## At1g07360, Zinc finger CCCH domain-containing protein 4 in Arabidopsis thaliana

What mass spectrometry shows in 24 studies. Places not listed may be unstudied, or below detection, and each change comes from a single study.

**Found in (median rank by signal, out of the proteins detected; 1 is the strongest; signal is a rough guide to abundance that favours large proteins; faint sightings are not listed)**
• cell suspension culture | rank 1700 of 4800 (1 study)
• seedling | rank 2400 of 5800 (5 studies, 660 to 3600)
• whole plant | rank 3300 of 8500 (2 studies, 3000 to 3500)
• shoot | rank 2300 of 4100 (2 studies, 2200 to 2300)
• root | rank 3500 of 6600 (5 studies, 1800 to 5500)
• seed | rank 3800 of 7800 (1 study)

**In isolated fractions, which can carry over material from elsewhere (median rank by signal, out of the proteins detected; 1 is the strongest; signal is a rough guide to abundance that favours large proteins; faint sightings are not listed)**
• leaf nuclei, nuclear extract | rank 210 of 1600 (1 study)
• inflorescence, nuclei-enriched extract | rank 520 of 3200 (1 study)
• cell suspension culture, soluble fraction | rank 1300 of 6000 (1 study)
• root, plasma membrane | rank 1300 of 4800 (1 study)

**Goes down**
• imbibed (48 h) vs after-ripened seeds, monosomal fraction — seeds of Arabidopsis thaliana accession Cvi-0 — quantified only in Cvi AR mono (n=3)
• nitrogen starvation vs control with nitrogen — Arabidopsis thaliana Col-0 plants — 1.9× (n=4)
• nitrogen starvation vs control with nitrogen, in atg5 knockout — Arabidopsis thaliana plants — 2.4× (n=4)
• nitrogen starvation vs control with nitrogen, in atg7 knockout — Arabidopsis thaliana plants — 1.9× (n=4)
• nitrogen starvation vs control with nitrogen, in atg8 nine-gene mutant — Arabidopsis thaliana plants — 3× (n=4)

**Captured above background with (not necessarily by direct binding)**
• GBPL3-TurboID-3HA pull-down vs wild-type control pull-down — streptavidin pull-downs from biotin-treated 7-day-old Arabidopsis thaliana seedlings — quantified only in GBPL3 bait (n=2)
• ACINUS-TurboID vs TurboID-YFP control — streptavidin pull-downs from 10-day-old Arabidopsis thaliana seedlings — 18× (n=3)
• ACINUSΔRSB-TurboID vs TurboID-YFP control — streptavidin pull-downs from 10-day-old Arabidopsis thaliana seedlings — 2.3× (n=3)
• SR45-TurboID vs TurboID-YFP control — streptavidin pull-downs from 10-day-old Arabidopsis thaliana seedlings — 22× (n=3)
• TurboID-YFP-LTI6b pull-down vs untagged rhm1-1 background — streptavidin pull-downs from biotin-treated rhm1-1 mutant seedlings expressing TurboID-YFP-LTI6b vs streptavidin pull-downs from biotin-treated rhm1-1 mutant seedlings without TurboID construct — 2.8× (n=3)
• ACINUS-VENUS-TurboID pull-down vs YFP-TurboID control pull-down — anti-GFP pull-downs from nucleus-enriched extracts of 10-day-old Arabidopsis thaliana seedlings — quantified only in ACINUS bait (n=3)
• RSB-TurboID pull-down vs YFP-TurboID control — streptavidin pull-downs from biotin-treated Arabidopsis thaliana seedlings expressing TurboID fusions — 5.4× (n=3)